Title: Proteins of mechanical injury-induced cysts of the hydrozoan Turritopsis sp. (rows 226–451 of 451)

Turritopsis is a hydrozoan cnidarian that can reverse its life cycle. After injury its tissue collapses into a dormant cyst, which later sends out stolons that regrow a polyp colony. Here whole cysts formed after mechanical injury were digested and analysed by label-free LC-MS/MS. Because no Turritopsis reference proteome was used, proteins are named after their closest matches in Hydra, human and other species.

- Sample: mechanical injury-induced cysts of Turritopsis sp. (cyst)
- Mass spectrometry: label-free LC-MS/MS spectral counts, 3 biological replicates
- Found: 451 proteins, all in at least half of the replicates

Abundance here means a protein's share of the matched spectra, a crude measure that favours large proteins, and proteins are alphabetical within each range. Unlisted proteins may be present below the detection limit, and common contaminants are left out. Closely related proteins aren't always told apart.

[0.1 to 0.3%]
Gene name	Protein name	Matched species
ARCN1	Coatomer subunit delta	Hydra vulgaris
ARF6	ADP-ribosylation factor 6	Homo sapiens
COPB1	Coatomer subunit beta	Hydra vulgaris
DARS	Aspartate--tRNA ligase, cytoplasmic	Hydra vulgaris
DDX6	RNA helicase	Hydra vulgaris
EGW08_001058	Nucleolar protein 58	Elysia chlorotica
EGW08_009737	Heat shock protein 70	Elysia chlorotica
EGW08_021520	Peptidyl-prolyl cis-trans isomerase	Elysia chlorotica
eno	Phosphopyruvate hydratase	Vibrio campbellii
EPRS	Bifunctional aminoacyl-tRNA synthetase	Hydra vulgaris
FBL	rRNA 2'-O-methyltransferase fibrillarin	Hydra vulgaris
HADHB	acetyl-CoA C-acyltransferase	Hydra vulgaris
HDAC2	histone deacetylase	Hydra vulgaris
HNRNPA1	Heterogeneous nuclear ribonucleoprotein A1	Hydra vulgaris
HSP70.1	Heat shock 70 kDa protein	Hydra vulgaris
HSPA5	Endoplasmic reticulum chaperone BiP	Homo sapiens
HSPA9	Stress-70 protein, mitochondrial	Homo sapiens
LOC100192291	Guanine nucleotide-binding protein G(s) subunit alpha	Hydra vulgaris
LOC100202148	Acyl-coenzyme A oxidase	Hydra vulgaris
LOC100204901	phosphoenolpyruvate mutase	Hydra vulgaris
LOC100209158	Acyl-coenzyme A oxidase	Hydra vulgaris
LOC100209701	ATP synthase subunit gamma	Hydra vulgaris
LOC100212510	Succinate--CoA ligase	Hydra vulgaris
LOC100213479	NADH-ubiquinone oxidoreductase 75 kDa subunit, mitochondrial	Hydra vulgaris
LOC100215404	Enolase	Hydra vulgaris
MDH2	Malate dehydrogenase, mitochondrial	Hydra vulgaris
OGDH	2-oxoglutarate dehydrogenase complex component E1	Hydra vulgaris
PRDX1	Peroxiredoxin-1	Homo sapiens
PUN50_20905	OmpA family protein	Vibrio campbellii
rplM	50S ribosomal protein L13	Vibrio campbellii
rpoC	DNA-directed RNA polymerase subunit beta'	Vibrio campbellii
RPS11	Small ribosomal subunit protein uS17	Homo sapiens
RPS2	Small ribosomal subunit protein uS5	Homo sapiens
RPS27L	40S ribosomal protein S27	Hydra vulgaris
rpsG	30S ribosomal protein S7	Vibrio campbellii
rpsK	30S ribosomal protein S11	Vibrio campbellii
rpsR	30S ribosomal protein S18	Vibrio campbellii
rpsS	30S ribosomal protein S19	Vibrio campbellii
RRAGC	Ras-related GTP-binding protein C	Homo sapiens
STK	Tyrosine-protein kinase STK	Hydra vulgaris
STOML2	Stomatin-like protein 2	Hydra vulgaris
U2AF2	Splicing factor U2AF subunit	Hydra vulgaris

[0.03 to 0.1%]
Gene	Description	Matched species
A0ABM4DQJ2	Dynein light chain roadblock-type 2	Hydra vulgaris
aceA	Isocitrate lyase	Vibrio campbellii
ACLY	ATP citrate synthase	Hydra vulgaris
adk	Adenylate kinase	Vibrio campbellii
AFG3L2	AFG3-like protein 2	Hydra vulgaris
AHCYL2	Adenosylhomocysteinase	Hydra vulgaris
ATAD3A	ATPase family AAA domain-containing protein 3A	Hydra vulgaris
ATP2A1	Sarcoplasmic/endoplasmic reticulum calcium ATPase 1	Homo sapiens
ATP6V0D1	V-type proton ATPase subunit	Hydra vulgaris
ATP6V1D	V-type proton ATPase subunit D	Homo sapiens
BTF3L4	Transcription factor BTF3	Hydra vulgaris
CAND1	Cullin-associated NEDD8-dissociated protein 1	Hydra vulgaris
CAPN5	Calpain-5	Hydra vulgaris
CBS	Cystathionine beta-synthase	Hydra vulgaris
CCT4	T-complex protein 1 subunit delta	Hydra vulgaris
COPG	Gamma-coat protein	Hydra vulgaris
crp	cAMP-activated global transcriptional regulator CRP	Vibrio campbellii
crr	PTS glucose transporter subunit IIA	Vibrio campbellii
DEFA3	Neutrophil defensin 3	Homo sapiens
DNM1	Dynamin-1	Homo sapiens
DYNLL1	Dynein light chain 1, cytoplasmic	Homo sapiens
EGW08_003792	Costars domain-containing protein	Elysia chlorotica
EGW08_003813	Protein disulfide-isomerase	Elysia chlorotica
EGW08_004686	T-complex protein 1 subunit beta	Elysia chlorotica
EGW08_005773	U5 small nuclear ribonucleoprotein 200 kDa helicase	Elysia chlorotica
EGW08_006778	Adenosylhomocysteinase	Elysia chlorotica
EGW08_007582	T-complex protein 1 subunit epsilon	Elysia chlorotica
EGW08_017050	Mitochondrial-processing peptidase subunit beta	Elysia chlorotica
EGW08_017943	H(+)-transporting two-sector ATPase	Elysia chlorotica
EGW08_017953	ADP-ribosylation factor	Elysia chlorotica
EGW08_023087	Elongation factor G, mitochondrial	Elysia chlorotica
EHD1	EH domain-containing protein 1	Hydra vulgaris
EIF5A	Eukaryotic translation initiation factor 5A	Hydra vulgaris
EPRS1	Bifunctional glutamate/proline--tRNA ligase	Homo sapiens
ERAP1	Aminopeptidase	Hydra vulgaris
ERF1-3	Eukaryotic peptide chain release factor subunit 1-3	Arabidopsis thaliana
ETF1	Eukaryotic peptide chain release factor subunit 1	Homo sapiens
fbaA	Fructose-bisphosphate aldolase	Vibrio campbellii
FBP1	Fructose-1,6-bisphosphatase isozyme 2	Hydra vulgaris
FERMT2	Fermitin family homolog 2	Hydra vulgaris
glnA	Glutamate--ammonia ligase	Vibrio campbellii
GSPT2	Eukaryotic peptide chain release factor GTP-binding subunit ERF3B	Hydra vulgaris
H2AFY	Core histone macro-H2A.1	Hydra vulgaris
H2AFZ	Histone H2A	Hydra vulgaris
H3-7	Histone H3-7	Homo sapiens
HADHA	Trifunctional enzyme subunit alpha, mitochondrial	Hydra vulgaris
HB761_23950	MipA/OmpV family protein	Vibrio campbellii
HB762_09520	Bifunctional UDP-sugar hydrolase/5'-nucleotidase	Vibrio campbellii
hfq	RNA chaperone Hfq	Vibrio campbellii
HSP70-3	Heat shock 70 kDa protein 3	Arabidopsis thaliana
HSP90AB1	Heat shock protein HSP 90-beta	Homo sapiens
IARS	Isoleucine--tRNA ligase, cytoplasmic	Hydra vulgaris
infB	Translation initiation factor IF-2	Vibrio campbellii
LOC100198022	Gelsolin-like protein 2 isoform X2	Hydra vulgaris
LOC100198023	Peptidyl-prolyl cis-trans isomerase	Hydra vulgaris
LOC100198722	glycine hydroxymethyltransferase	Hydra vulgaris
LOC100199350	Uncharacterized protein LOC100199350	Hydra vulgaris
LOC100199663	Large ribosomal subunit protein uL3 isoform X2	Hydra vulgaris
LOC100200033	4-hydroxyphenylpyruvate dioxygenase	Hydra vulgaris
LOC100200721	GMP synthase (glutamine-hydrolyzing)	Hydra vulgaris
LOC100200912	Ras GTPase-activating-like protein IQGAP1 isoform X1	Hydra vulgaris
LOC100201149	Golgin subfamily B member 1	Hydra vulgaris
LOC100201157	RNA-binding protein 39 isoform X9	Hydra vulgaris
LOC100201609	T-complex protein 1 subunit theta	Hydra vulgaris
LOC100202153	RuvB-like helicase	Hydra vulgaris
LOC100203240	Heterogeneous nuclear ribonucleoprotein K isoform X3	Hydra vulgaris
LOC100204298	fumarate hydratase	Hydra vulgaris
LOC100204769	glutaryl-CoA dehydrogenase (ETF)	Hydra vulgaris
LOC100204981	Proliferation-associated protein 2G4 isoform X3	Hydra vulgaris
LOC100205037	Sorting nexin	Hydra vulgaris
LOC100205313	non-specific serine/threonine protein kinase	Hydra vulgaris
LOC100205420	Serine/threonine-protein phosphatase	Hydra vulgaris
LOC100205844	Heterogeneous nuclear ribonucleoprotein A0	Hydra vulgaris
LOC100206998	Uncharacterized protein LOC100206998 isoform X3	Hydra vulgaris
LOC100209159	Calponin	Hydra vulgaris
LOC100209694	Ras-related protein Rab6 isoform X2	Hydra vulgaris
LOC100209716	V-type proton ATPase subunit E	Hydra vulgaris
LOC100210303	AP-2 complex subunit alpha	Hydra vulgaris
LOC100211938	Propionyl-CoA carboxylase beta chain, mitochondrial	Hydra vulgaris
LOC100212260	Serine/arginine-rich splicing factor 5 isoform X2	Hydra vulgaris
LOC100212701	Annexin	Hydra vulgaris
LOC100212724	Staphylococcal nuclease domain-containing protein 1	Hydra vulgaris
LOC100212925	Sodium/potassium-transporting ATPase subunit alpha	Hydra vulgaris
LOC100213799	10-formyltetrahydrofolate dehydrogenase	Hydra vulgaris
LOC100213958	Septin-1 isoform X2	Hydra vulgaris
LOC100213966	Adenylate kinase	Hydra vulgaris
LOC100214123	Heterogeneous nuclear ribonucleoprotein Q isoform X2	Hydra vulgaris
LOC100214186	Uncharacterized protein PF3D7_1120600 isoform X9	Hydra vulgaris
LOC100214336	Obg-like ATPase 1	Hydra vulgaris
LOC100214528	Ran GTPase-activating protein 1 isoform X4	Hydra vulgaris
LOC101235394	long-chain-fatty-acid--CoA ligase	Hydra vulgaris
LOC101236936	Phospholipid-transporting ATPase	Hydra vulgaris
LOC101239705	Sorting nexin-4 isoform X3	Hydra vulgaris
LOC105843221	ADP/ATP translocase	Hydra vulgaris
LOC136071874	RNA helicase	Hydra vulgaris
LOC136071918	Ribosomal protein L15	Hydra vulgaris
LOC136072106	Alanine--glyoxylate aminotransferase 2, mitochondrial	Hydra vulgaris
LOC136090331	NADH-quinone oxidoreductase subunit B-like	Hydra vulgaris
LOC136092479	Actin-related protein 2/3 complex subunit 4	Hydra vulgaris
MAPK1	Mitogen-activated protein kinase	Hydra vulgaris
MCM7	DNA replication licensing factor MCM7	Hydra vulgaris
NACA	Nascent polypeptide-associated complex subunit alpha	Hydra vulgaris
NDUFS8	NADH dehydrogenase [ubiquinone] iron-sulfur protein 8, mitochondrial	Hydra vulgaris
NOP56	Nucleolar protein 56	Homo sapiens
P51554	Elongation factor 1-alpha	Hydra vulgaris
pal	Peptidoglycan-associated lipoprotein Pal	Vibrio campbellii
PCBP3	Poly(RC)-binding protein 3	Hydra vulgaris
PCCA	Propionyl-CoA carboxylase alpha chain, mitochondrial	Hydra vulgaris
PDHB	Pyruvate dehydrogenase E1 component subunit beta	Hydra vulgaris
PDIA6	protein disulfide-isomerase	Hydra vulgaris
PLS1	Plastin-1	Homo sapiens
pnp	Polyribonucleotide nucleotidyltransferase	Vibrio campbellii
PRDX6	Peroxiredoxin-6	Homo sapiens
PRKACA	cAMP-dependent protein kinase	Hydra vulgaris
PRKAR1B	cAMP-dependent protein kinase type I-beta regulatory subunit	Hydra vulgaris
PRKCA	protein kinase C	Hydra vulgaris
PRKG1	cGMP-dependent protein kinase	Hydra vulgaris
PSMA1	Proteasome subunit alpha type	Hydra vulgaris
PSMA3	Proteasome subunit alpha type-3	Homo sapiens
PSMA8	Proteasome subunit alpha type	Hydra vulgaris
PSMC4	26S proteasome regulatory subunit 6B	Homo sapiens
PSMD11	26S proteasome non-ATPase regulatory subunit 11	Hydra vulgaris
PSMD2	26S proteasome non-ATPase regulatory subunit 2	Hydra vulgaris
PSMD7	26S proteasome non-ATPase regulatory subunit 7	Homo sapiens
PUM2	Pumilio homolog 2	Hydra vulgaris
RAB4B	small monomeric GTPase	Hydra vulgaris
RAB8A	Ras-related protein Rab-8A	Homo sapiens
RAP2A	Ras-related protein Rap-2a	Homo sapiens
RARS	arginine--tRNA ligase	Hydra vulgaris
RBBP4	Histone-binding protein RBBP4	Hydra vulgaris
REH74_004750	Flagellin	Vibrio campbellii
REH74_009150	HU family DNA-binding protein	Vibrio campbellii
REH74_018920	Chemotaxis protein CheW	Vibrio campbellii
RHOB	Rho-related GTP-binding protein RhoB	Homo sapiens
RPL13A	Large ribosomal subunit protein uL13	Hydra vulgaris
RPL24	Large ribosomal subunit protein eL24	Hydra vulgaris
RPL32	60S ribosomal protein L32	Hydra vulgaris
RPL36A	60S ribosomal protein L36a	Hydra vulgaris
RPL8	Large ribosomal subunit protein uL2	Homo sapiens
rplC	50S ribosomal protein L3	Vibrio campbellii
rplD	50S ribosomal protein L4	Vibrio campbellii
rplF	50S ribosomal protein L6	Vibrio campbellii
rplK	50S ribosomal protein L11	Vibrio campbellii
rplN	50S ribosomal protein L14	Vibrio campbellii
rplP	50S ribosomal protein L16	Vibrio campbellii
rplQ	50S ribosomal protein L17	Vibrio campbellii
rplR	50S ribosomal protein L18	Vibrio campbellii
rplT	50S ribosomal protein L20	Vibrio campbellii
rplV	50S ribosomal protein L22	Vibrio campbellii
rpmA	50S ribosomal protein L27	Vibrio campbellii
rpmC	50S ribosomal protein L29	Vibrio campbellii
rpsB	Small ribosomal subunit protein uS2	Vibrio cholerae
rpsD	30S ribosomal protein S4	Vibrio campbellii
rpsH	30S ribosomal protein S8	Vibrio campbellii
rpsI	30S ribosomal protein S9	Vibrio campbellii
rpsL	30S ribosomal protein S12	Vibrio campbellii
rpsU	30S ribosomal protein S21	Vibrio campbellii
RQCD1	CCR4-NOT transcription complex subunit 9	Hydra vulgaris
RRAGA	Ras-related GTP-binding protein A	Homo sapiens
RSK	Ribosomal protein S6 kinase	Hydra vulgaris
SDHB	Succinate dehydrogenase [ubiquinone] iron-sulfur subunit, mitochondrial	Hydra vulgaris
secB	Protein-export chaperone SecB	Vibrio campbellii
SF3B3	Splicing factor 3B subunit 3	Hydra vulgaris
SKP1	S-phase kinase-associated protein 1	Hydra vulgaris
SLC25A20	Mitochondrial carnitine/acylcarnitine carrier protein	Hydra vulgaris
SNRPB	Sm protein B	Hydra vulgaris
SNRPD3	Small nuclear ribonucleoprotein Sm D3	Hydra vulgaris
SNX2	Sorting nexin-2	Hydra vulgaris
SRI	Sorcin	Hydra vulgaris
SRSF2	Serine/arginine-rich splicing factor 2	Hydra vulgaris
STXBP1	Syntaxin-binding protein 1	Hydra vulgaris
SUCLA2	Succinate-CoA ligase subunit beta	Hydra vulgaris
TALDO1	Transaldolase	Hydra vulgaris
TIF4A-2	Eukaryotic initiation factor 4A-2	Arabidopsis thaliana
TMED2	Transmembrane emp24 domain-containing protein	Hydra vulgaris
tsf	Elongation factor Ts	Vibrio campbellii
TUBB2B	Tubulin beta-2B chain	Homo sapiens
UBA1	Ubiquitin-like modifier-activating enzyme 1	Homo sapiens
UBE2L3	Ubiquitin-conjugating enzyme E2 L3	Homo sapiens
UBE2V1	Ubiquitin-conjugating enzyme E2 variant 1	Homo sapiens
UGGT1	UDP-glucose:glycoprotein glucosyltransferase 1	Hydra vulgaris
VCP	Transitional endoplasmic reticulum ATPase	Homo sapiens
VPS26B	Vacuolar protein sorting-associated protein 26B	Hydra vulgaris
VPS4B	Vacuolar protein sorting-associated protein 4B	Homo sapiens